## PSMC3 – Proteasome 26S subunit, ATPase 3, Chlorocebus sabaeus [A0A0D9R0F0]

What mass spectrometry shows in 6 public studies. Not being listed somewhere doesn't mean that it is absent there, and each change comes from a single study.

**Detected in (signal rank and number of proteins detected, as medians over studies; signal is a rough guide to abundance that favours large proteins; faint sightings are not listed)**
- COS-7 cells: #660 of 7900 (1 study)
- Vero E6 cells (Chlorocebus sabaeus with Severe acute respiratory syndrome coronavirus 2): #740 of 4300 (5 studies, 360 to 3800)
- Vero E6 cells: #2400 of 5100 (2 studies, 640 to 4100)